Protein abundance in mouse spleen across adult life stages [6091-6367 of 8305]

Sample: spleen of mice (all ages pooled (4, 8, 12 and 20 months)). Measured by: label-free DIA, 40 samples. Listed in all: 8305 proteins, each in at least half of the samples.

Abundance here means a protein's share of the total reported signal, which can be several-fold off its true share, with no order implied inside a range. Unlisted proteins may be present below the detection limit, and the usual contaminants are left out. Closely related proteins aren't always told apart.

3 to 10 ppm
symbol,protein_id,protein_name
5031439G07Rik,B1APX2,RIKEN cDNA 5031439G07 gene
A630001G21Rik,Q3UTB2,RIKEN cDNA A630001G21 gene
Aar2,Q9D2V5,Protein AAR2 homolog
Ace,P09470,Angiotensin-converting enzyme
Ache,P21836,Acetylcholinesterase
Adck1,Q9D0L4,AarF domain-containing protein kinase 1
Adcy9,P51830,Adenylate cyclase type 9
Adgrg1,Q8K209,Adhesion G-protein coupled receptor G1
Afap1l2,Q5DTU0,Actin filament-associated protein 1-like 2
Afg3l1,Q920A7,Mitochondrial inner membrane m-AAA protease component AFG3L1
Agap3,Q8VHH5,"Arf-GAP with GTPase, ANK repeat and PH domain-containing protein 3"
Amacr,O09174,Alpha-methylacyl-CoA racemase
Ankrd28,Q505D1,Serine/threonine-protein phosphatase 6 regulatory ankyrin repeat subunit A
Anln,Q8K298,Anillin
Ap1s3,Q7TN05,AP-1 complex subunit sigma-3
Ap4m1,Q9JKC7,AP-4 complex subunit mu-1
Apob,E9Q414,Apolipoprotein B-100
Apod,P51910,Apolipoprotein D
Appl2,Q8K3G9,DCC-interacting protein 13-beta
Arfrp1,Q8BXL7,ADP-ribosylation factor-related protein 1
Arhgap5,P97393,Rho GTPase-activating protein 5
Art2b,O35975,T-cell ecto-ADP-ribosyltransferase 2
Art4,Q9CRA0,Ecto-ADP-ribosyltransferase 4
Aven,Q9D9K3,Cell death regulator Aven
Baiap2,Q8BKX1,BAR/IMD domain-containing adapter protein 2
Bcl11a,Q9QYE3,BCL11 transcription factor A
Borcs7,Q9CRC6,BLOC-1-related complex subunit 7
Brat1,Q8C3R1,Integrator complex assembly factor BRAT1
Brd1,G5E8P1,Bromodomain-containing protein 1
Bud13,Q8R149,BUD13 homolog
C2cd2l,Q80X80,Phospholipid transfer protein C2CD2L
C2cd6,A0A5F8MPU3,Cation channel sperm-associated targeting subunit tau
Ca13,Q9D6N1,Carbonic anhydrase 13
Calcoco1,Q8CGU1,Calcium-binding and coiled-coil domain-containing protein 1
Casc3,Q8K3W3,Protein CASC3
Cbfa2t3,O54972,Protein CBFA2T3
Ccdc97,Q9DBT3,Coiled-coil domain-containing protein 97
Cd27,P41272,CD27 antigen
Cd300lf,Q6SJQ7,CMRF35-like molecule 1
Cd34,Q64314,Hematopoietic progenitor cell antigen CD34
Cdc27,A2A6Q5,Cell division cycle protein 27 homolog
Cep41,Q99NF3,Centrosomal protein of 41 kDa
Ces1f,Q91WU0,Carboxylesterase 1F
Cfap418,Q3UJP5,Cilia- and flagella-associated protein 418
Chmp7,Q8R1T1,Charged multivesicular body protein 7
Cip2a,Q8BWY9,Protein CIP2A
Cks1b,P61025,Cyclin-dependent kinases regulatory subunit 1
Cln6,Q3U466,"Ceroid-lipofuscinosis, neuronal 6"
Cmip,Q9D486,C-Maf-inducing protein
Cnnm3,Q32NY4,Metal transporter CNNM3
Cnst,Q8CBC4,Consortin
Crym,O54983,Ketimine reductase mu-crystallin
Ctnna2,Q61301,Catenin alpha-2
Cyb5r4,Q3TDX8,Cytochrome b5 reductase 4
D17h6s53e,Q9Z1R4,Uncharacterized protein C6orf47 homolog
Ddx59,Q9DBN9,Probable ATP-dependent RNA helicase DDX59
Dennd1a,Q8K382,DENN domain-containing protein 1A
Dis3l,Q8C0S1,DIS3-like exonuclease 1
Dock6,Q8VDR9,Dedicator of cytokinesis protein 6
Dpagt1,P42867,UDP-N-acetylglucosamine--dolichyl-phosphate N-acetylglucosaminephosphotransferase
Ecd,Q9CS74,Protein ecdysoneless homolog
Efnb1,P52795,Ephrin-B1
Eif4enif1,Q9EST3,Eukaryotic translation initiation factor 4E transporter
Entpd5,Q9WUZ9,Ectonucleoside triphosphate diphosphohydrolase 5
Fads1,Q920L1,Acyl-CoA (8-3)-desaturase
Fam76a,Q922G2,Protein FAM76A
Fbp1,Q9QXD6,"Fructose-1,6-bisphosphatase 1"
Fbxl20,Q9CZV8,F-box/LRR-repeat protein 20
Fcrl1,Q8R4Y0,Fc receptor-like protein 1
Fcsk,Q7TMC8,L-fucose kinase
Fgd5,Q80UZ0,"FYVE, RhoGEF and PH domain-containing protein 5"
Fhit,O89106,Bis(5'-adenosyl)-triphosphatase
Fiz1,Q9WTJ4,Flt3-interacting zinc finger protein 1
Fn3k,Q9ER35,Fructosamine-3-kinase
Fra10ac1,Q8BP78,Protein FRA10AC1 homolog
Gab2,Q9Z1S8,GRB2-associated-binding protein 2
Galnt7,Q80VA0,N-acetylgalactosaminyltransferase 7
Gcc2,Q8CHG3,GRIP and coiled-coil domain-containing protein 2
Gdap2,Q9DBL2,Ganglioside-induced differentiation-associated protein 2
Gm42715,A0A087WNL7,Snf2-related CREBBP activator protein
Gnai1,B2RSH2,Guanine nucleotide-binding protein G(i) subunit alpha-1
Gnmt,Q9QXF8,Glycine N-methyltransferase
Gp2,Q9D733,Pancreatic secretory granule membrane major glycoprotein GP2
Gpatch1,Q9DBM1,G patch domain-containing protein 1
Gpn3,Q9D3W4,GPN-loop GTPase 3
Gramd2b,Q6PEM6,GRAM domain-containing protein 2B
Gtf2h2,Q9JIB4,General transcription factor IIH subunit 2
Hace1,Q3U0D9,E3 ubiquitin-protein ligase HACE1
Haus5,Q9D786,HAUS augmin-like complex subunit 5
Haus7,Q8BKT8,HAUS augmin-like complex subunit 7
Hdac7,Q8C2B3,Histone deacetylase 7
Hdac8,Q8VH37,Histone deacetylase 8
Hectd4,E9Q2E4,HECT domain E3 ubiquitin protein ligase 4
Heg1,E9Q7X6,Protein HEG homolog 1
Hid1,Q8R1F6,Protein HID1
Hmg20a,Q9DC33,High mobility group protein 20A
Ibtk,Q6ZPR6,Inhibitor of Bruton tyrosine kinase
Igfbp4,P47879,Insulin-like growth factor-binding protein 4
Ighv1-80,A0A075B5Y3,Immunoglobulin heavy variable 1-80
Igkv4-68,A0A0B4J1I7,Immunoglobulin kappa variable 4-68
Igkv4-72,A0A0B4J1I4,Immunoglobulin kappa chain variable 4-72
Iglv3,A0A0B4J1K5,Immunoglobulin lambda variable 3
Igsf8,Q8R366,Immunoglobulin superfamily member 8
Il10rb,Q61190,Interleukin-10 receptor subunit beta
Il1rap,Q61730,Interleukin-1 receptor accessory protein
Il2rg,P34902,Cytokine receptor common subunit gamma
Ing1,Q9QXV3,Inhibitor of growth protein 1
Inip,Q3TXT3,SOSS complex subunit C
Insr,P15208,Insulin receptor
Iqgap3,F8VQ29,IQ motif-containing GTPase-activating protein 3
Itfg1,Q99KW9,T-cell immunomodulatory protein
Itgb1bp1,O35671,Integrin beta-1-binding protein 1
Kat6a,Q8BZ21,Histone acetyltransferase KAT6A
Katnb1,Q8BG40,Katanin p80 WD40 repeat-containing subunit B1
Kdm5a,Q3UXZ9,Lysine-specific demethylase 5A
Kif21b,Q9QXL1,Kinesin-like protein KIF21B
Kng2,E0CYI5,Kininogen 2
Krt18,P05784,"Keratin, type I cytoskeletal 18"
Ksr1,Q61097,Kinase suppressor of Ras 1
Ldb1,P70662,LIM domain-binding protein 1
Letmd1,Q924L1,LETM1 domain-containing protein 1
Lime1,Q9EQR5,Lck-interacting transmembrane adapter 1
Lmbrd1,Q8K0B2,Lysosomal cobalamin transport escort protein LMBD1
Lrrc32,G3XA59,Transforming growth factor beta activator LRRC32
Lrrk1,Q3UHC2,Leucine-rich repeat serine/threonine-protein kinase 1
Maea,Q4VC33,E3 ubiquitin-protein transferase MAEA
Maf1,Q9D0U6,Repressor of RNA polymerase III transcription MAF1 homolog
Maged2,Q9ER67,MAGE family member D2
Map2k7,Q8CE90,Dual specificity mitogen-activated protein kinase kinase 7
Map3k5,O35099,Mitogen-activated protein kinase kinase kinase 5
Mapda,Q80SY6,N6-Methyl-AMP deaminase
Mark3,Q03141,MAP/microtubule affinity-regulating kinase 3
Mast4,Q811L6,Microtubule-associated serine/threonine-protein kinase 4
Mcrip2,Q9CQB2,MAPK regulated corepressor interacting protein 2
Mcrs1,Q99L90,Microspherule protein 1
Mea1,Q64327,Male-enhanced antigen 1
Med11,Q9D8C6,Mediator of RNA polymerase II transcription subunit 11
Med14,A2ABV5,Mediator of RNA polymerase II transcription subunit 14
Med17,Q8VCD5,Mediator of RNA polymerase II transcription subunit 17
Med20,Q9R0X0,Mediator of RNA polymerase II transcription subunit 20
Med7,Q9CZB6,Mediator of RNA polymerase II transcription subunit 7
Mocs1,Q5RKZ7,Molybdenum cofactor biosynthesis protein 1
Mon1b,Q8BMQ8,Vacuolar fusion protein MON1 homolog B
Mrc2,Q64449,C-type mannose receptor 2
Mrpl14,Q9D1I6,Large ribosomal subunit protein uL14m
Mrps33,Q9D2R8,Small ribosomal subunit protein mS33
Mrps6,P58064,Small ribosomal subunit protein bS6m
Ms4a4c,Q3U5N6,"Membrane-spanning 4-domains, subfamily A, member 4C"
Msrb3,Q8BU85,"Methionine-R-sulfoxide reductase B3, mitochondrial"
Mzt1,Q8BUR9,Mitotic-spindle organizing protein 1
Mzt2,Q9CQ25,Mitotic-spindle organizing protein 2
Ncapg2,Q6DFV1,Condensin-2 complex subunit G2
Ndufaf4,Q9D1H6,NADH dehydrogenase [ubiquinone] 1 alpha subcomplex assembly factor 4
Necap1,Q9CR95,Adaptin ear-binding coat-associated protein 1
Nes,Q6P5H2,Nestin
Nhej1,Q3KNJ2,Non-homologous end-joining factor 1
Notch2,O35516,Neurogenic locus notch homolog protein 2
Nsd3,Q6P2L6,Histone-lysine N-methyltransferase NSD3
Nsun5,Q8K4F6,28S rRNA (cytosine-C(5))-methyltransferase
Nubpl,Q9CWD8,Iron-sulfur cluster transfer protein NUBPL
Ogfod3,Q9D136,2-oxoglutarate and iron-dependent oxygenase domain-containing protein 3
Orc5,Q9WUV0,Origin recognition complex subunit 5
Osbp2,Q5QNQ6,Oxysterol-binding protein 2
Osbpl1a,Q91XL9,Oxysterol-binding protein-related protein 1
P2ry14,Q9ESG6,P2Y purinoceptor 14
P3h1,Q3V1T4,Prolyl 3-hydroxylase 1
Parl,Q5XJY4,"Presenilin-associated rhomboid-like protein, mitochondrial"
Paxx,Q8K0Y7,Protein PAXX
Pbx2,O35984,Pre-B-cell leukemia transcription factor 2
Pcm1,Q9R0L6,Pericentriolar material 1 protein
Pde1b,Q01065,"Dual specificity calcium/calmodulin-dependent 3',5'-cyclic nucleotide phosphodiesterase 1B"
Pdrg1,P59048,p53 and DNA damage-regulated protein 1
Pex16,Q91XC9,Peroxisomal membrane protein PEX16
Pex3,Q9QXY9,Peroxisomal biogenesis factor 3
Pfkfb2,P70265,"6-phosphofructo-2-kinase/fructose-2,6-bisphosphatase 2"
Pgam2,O70250,Phosphoglycerate mutase 2
Phactr4,Q501J7,Phosphatase and actin regulator 4
Phf10,Q9D8M7,PHD finger protein 10
Phkb,Q7TSH2,Phosphorylase b kinase regulatory subunit beta
Phrf1,A6H619,PHD and RING finger domain-containing protein 1
Piezo1,E2JF22,Piezo-type mechanosensitive ion channel component 1
Pik3c2b,E9QAN8,Phosphatidylinositol-4-phosphate 3-kinase
Pira2,D3Z3W9,Paired-Ig-like receptor A2
Plcb4,Q91UZ1,"1-phosphatidylinositol 4,5-bisphosphate phosphodiesterase"
Plekhm1,Q7TSI1,Pleckstrin homology domain-containing family M member 1
Plekhm2,Q80TQ5,Pleckstrin homology domain-containing family M member 2
Plxdc2,Q9DC11,Plexin domain-containing protein 2
Plxna1,P70206,Plexin-A1
Plxna4,Q80UG2,Plexin-A4
Plxnc1,Q9QZC2,Plexin-C1
Plxnd1,Q3UH93,Plexin-D1
Pnpla8,Q8K1N1,Calcium-independent phospholipase A2-gamma
Polr3a,B2RXC6,DNA-directed RNA polymerase subunit
Pou2f1,P25425,"POU domain, class 2, transcription factor 1"
Prkd3,Q8K1Y2,Serine/threonine-protein kinase D3
Proz,Q9CQW3,Vitamin K-dependent protein Z
Prpf39,Q8K2Z2,Pre-mRNA-processing factor 39
Prr14,Q7TPN9,Proline-rich protein 14
Psen2,Q61144,Presenilin-2
Q3U6N9,Q3U6N9,UPF0488 protein C8orf33 homolog
Qprt,Q91X91,Nicotinate-nucleotide pyrophosphorylase [carboxylating]
Rab23,P35288,Ras-related protein Rab-23
Rab39a,Q8BHD0,Ras-related protein Rab-39A
Rabl3,Q9D4V7,Rab-like protein 3
Rad51,Q08297,DNA repair protein RAD51 homolog 1
Rasa2,P58069,Ras GTPase-activating protein 2
Rbm33,Q9CXK9,RNA-binding protein 33
Rbm34,Q8C5L7,RNA-binding protein 34
Rdh7,O88451,Retinol dehydrogenase 7
Rem1,O35929,GTP-binding protein REM 1
Rgs5,O08850,Regulator of G-protein signaling 5
Rhbdf2,Q80WQ6,Inactive rhomboid protein 2
Rnf11,Q9QYK7,RING finger protein 11
Rpp14,Q9CQH8,Ribonuclease P protein subunit p14
Rprd1a,Q8VDS4,Regulation of nuclear pre-mRNA domain-containing protein 1A
Rsbn1l,D3Z0K6,Round spermatid basic protein 1-like
Sap30,O88574,Histone deacetylase complex subunit SAP30
Sco1,Q5SUC9,"Protein SCO1 homolog, mitochondrial"
Scrn1,Q9CZC8,Secernin-1
Sdf4,Q61112,45 kDa calcium-binding protein
Sec14l1,A8Y5H7,SEC14-like protein 1
Selenop,P70274,Selenoprotein P
Sfr1,Q8BP27,Swi5-dependent recombination DNA repair protein 1 homolog
Sh2b1,Q91ZM2,SH2B adapter protein 1
Sh2d3c,Q9QZS8,SH2 domain-containing protein 3C
Slc11a1,P41251,Natural resistance-associated macrophage protein 1
Slc30a5,Q8R4H9,Proton-coupled zinc antiporter SLC30A5
Slc38a1,Q8K2P7,Sodium-coupled neutral amino acid symporter 1
Slc49a4,Q8BFQ6,Solute carrier family 49 member 4
Smg6,P61406,Telomerase-binding protein EST1A
Smim26,Q3V460,"Gene model 561, (NCBI)"
Smyd3,Q9CWR2,Histone-lysine N-methyltransferase SMYD3
Snap47,Q8R570,Synaptosomal-associated protein 47
Sntb1,Q99L88,Beta-1-syntrophin
Sostdc1,Q9CQN4,Sclerostin domain-containing protein 1
Sp1,O89090,Transcription factor Sp1
Ssh1,Q76I79,Protein phosphatase Slingshot homolog 1
St3gal6,Q8VIB3,"Type 2 lactosamine alpha-2,3-sialyltransferase"
Stx17,Q9D0I4,Syntaxin-17
Supt3,Q8BVY4,"SPT3, SAGA and STAGA complex component"
Taf10,Q8K0H5,Transcription initiation factor TFIID subunit 10
Taf7,Q9R1C0,Transcription initiation factor TFIID subunit 7
Tal1,P22091,T-cell acute lymphocytic leukemia protein 1 homolog
Tdrd3,Q91W18,Tudor domain-containing protein 3
Tfb1m,Q8JZM0,"Dimethyladenosine transferase 1, mitochondrial"
Tgs1,Q923W1,Trimethylguanosine synthase
Tifa,Q793I8,TRAF-interacting protein with FHA domain-containing protein A
Timm10b,Q9WV96,Mitochondrial import inner membrane translocase subunit Tim10 B
Timm21,Q8CCM6,Mitochondrial import inner membrane translocase subunit Tim21
Tm7sf3,Q9CRG1,Transmembrane 7 superfamily member 3
Tmem176b,Q9R1Q6,Transmembrane protein 176B
Tmem222,Q8BVA2,Transmembrane protein 222
Tmem260,Q8BMD6,Protein O-mannosyl-transferase TMEM260
Tmem50b,Q9D1X9,Transmembrane protein 50B
Tomm40l,Q9CZR3,Mitochondrial import receptor subunit TOM40B
Trac,P01849,T-cell receptor alpha chain constant
U2af1l4,Q8BGJ9,Splicing factor U2AF 26 kDa subunit
Upp1,P52624,Uridine phosphorylase 1
Uqcc5,Q8C1Q6,Ubiquinol-cytochrome c reductase complex assembly factor 5
Usp3,Q91W36,Ubiquitin carboxyl-terminal hydrolase 3
Vmac,Q8BP01,Vimentin-type intermediate filament-associated coiled-coil protein
Vps37c,Q8R105,Vacuolar protein sorting-associated protein 37C
Wdr89,Q9D0R9,WD repeat-containing protein 89
Xiap,Q60989,E3 ubiquitin-protein ligase XIAP
Xpa,Q64267,DNA repair protein complementing XP-A cells homolog
Zbtb11,G5E8B9,Zinc finger and BTB domain-containing protein 11
Zc2hc1a,Q8BJH1,Zinc finger C2HC domain-containing protein 1A
Zc3hav1,D3Z5I1,Zinc finger CCCH-type antiviral protein 1
Zfp36l1,P23950,mRNA decay activator protein ZFP36L1
Zfp384,E9Q1A5,Zinc finger protein 384
Zfp871,G5E905,Zinc finger protein 871
Zfx,P17012,Zinc finger X-chromosomal protein
Zmynd11,Q8R5C8,Zinc finger MYND domain-containing protein 11
Znf143,O70230,Zinc finger protein 143
Znf385a,Q8VD12,Zinc finger protein 385A
Znf511,Q6P0X2,Zinc finger protein 511
Zyg11b,Q3UFS0,Protein zyg-11 homolog B